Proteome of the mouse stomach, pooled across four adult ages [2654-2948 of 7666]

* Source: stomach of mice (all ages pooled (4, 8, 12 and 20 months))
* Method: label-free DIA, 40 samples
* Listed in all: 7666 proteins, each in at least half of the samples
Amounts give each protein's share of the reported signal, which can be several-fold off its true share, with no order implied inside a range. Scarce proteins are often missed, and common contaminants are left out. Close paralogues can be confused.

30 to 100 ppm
* Arhgap26
* Cops6
* Cul1
* Elovl7
* Epb41
* Fermt3
* Fkbp9
* Gaa
* Gda
* Gnpda2
* H6pd
* Hmgb3
* Impa2
* Itgb2
* Itgb5
* Jpt1
* Mcts1
* Nbas
* Pin1
* Prom2
* Rpe
* Smap1
* Snx18
* Srsf10
* Tbcb
* Tmlhe
* Trip6
* Tsg101

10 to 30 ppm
* Abi3bp
* Acap2
* Acbd3
* Acsl3
* Acsl5
* Actr10
* Actr1b
* Adgre5
* Ado
* Adprh
* Adprs
* Adss1
* Ahnak2
* Akap12
* Amt
* Ankfy1
* Anp32e
* Aox4
* Ap1m1
* Appl1
* Arfgef1
* Arhgdib
* Arhgef16
* Armc10
* As3mt
* Atp6v1d
* Atxn10
* Baz1b
* Bccip
* Bpgm
* Brk1
* Bzw2
* C4b
* Ccdc22
* Ccs
* Cdk5
* Cdk5rap3
* Cds2
* Celf2
* Cfd
* Cgref1
* Chl1
* Ciao1
* Clic5
* Clns1a
* Clptm1
* Cma1
* Cog6
* Col1a2
* Commd8
* Cops3
* Coq4
* Coro2a
* Cpn2
* Crot
* Csnk1d
* Csnk2a2
* Ctbp2
* Dcps
* Ddx23
* Dhrs7
* Dkc1
* Dnajb1
* Dnajc9
* Dock7
* Dpm3
* Dpp4
* Dpp7
* Dpt
* Dysf
* Eci2
* Edf1
* Efemp2
* F2
* Fam241b
* Fbln2
* Flii
* Fmo5
* Fn3krp
* Fnta
* Frk
* Fscn1
* Furin
* Gar1
* Gatd1
* Ggact
* Golga5
* Gpaa1
* Gtf2i
* Gtpbp1
* Gucy1b1
* Gusb
* Hacd3
* Hectd3
* Hint3
* Hmga2
* Hmgn5
* Hmox2
* Ighv1-26
* Ighv10-1
* Igkv3-7
* Itm2b
* Jagn1
* Jchain
* Kank1
* Kif13a
* Lars2
* Lgmn
* Lmcd1
* Lmf2
* Lsm2
* Lyz2
* Maip1
* Man2b1
* Map2k2
* Me3
* Mea1
* Mettl1
* Mfn2
* Mfsd10
* Mical1
* Mipep
* Mlycd
* Mmaa
* Mpdu1
* Mprip
* Mrpl37
* Mrpl38
* Mrpl47
* Mrpl9
* Mrps22
* Mrps27
* Mrps9
* Mrrf
* Mthfd1l
* Mtrex
* Myh1
* Myl3
* Myo5b
* Myrf
* Naa50
* Nadk2
* Ncam1
* Nck2
* Necap1
* Nek7
* Nfib
* Nfu1
* Nln
* Nmes1
* Nploc4
* Nrdc
* Nsun2
* Nudt19
* Nup62
* Nup98
* Osgep
* Paox
* Papss1
* Pbxip1
* Pcyt2
* Pdap1
* Pdk1
* Pea15
* Pecam1
* Pef1
* Pfdn6
* Pgghg
* Pigk
* Pigr
* Pigs
* Pkp3
* Plbd2
* Plekha5
* Ppp2r5d
* Ppp6r3
* Pqbp1
* Prorsd1
* Prrc2c
* Prxl2b
* Psip1
* Psmb9
* Ptk7
* Ptpn23
* Ptpra
* Pxk
* Qtrt1
* Rabgap1
* Rabggta
* Rbm25
* Rbmxl1
* Rhob
* Rhof
* Rnase1
* Rnase4
* Rnf7
* Rngtt
* Rraga
* Rrm1
* Sae1
* Sbspon
* Scamp1
* Scamp2
* Scly
* Sco1
* Sec24a
* Sel1l
* Selenot
* Serpina1e
* Serpinf2
* Sft2d2
* Sipa1l3
* Skic2
* Slc2a1
* Slc30a7
* Slc5a5
* Slc67a1
* Smarca5
* Smc3
* Smu1
* Snf8
* Snrnp40
* Snrpb2
* Sptlc2
* Stat5a
* Strn
* Stx4
* Stxbp1
* Stxbp3
* Sult2b1
* Supt16
* Supt4h1a/Supt4h1b
* Syap1
* Sympk
* Syp
* Sytl2
* Tbc1d15
* Tbcd
* Tcaf2
* Thbd
* Thumpd1
* Tigar
* Tiprl
* Tjp3
* Tmem254
* Tomm34
* Tomm5
* Trabd
* Tradd
* Tram1
* Trmt61a
* Tsnax
* Tspan9
* Twf2
* Txnip
* Ube2g2
* Ufsp2
* Vps26c
* Vps45
* Wasl
* Wbp2
* Wdr4
* Wipi2
* Wls
* Xrn2
* Zc3h15
* Zfpl1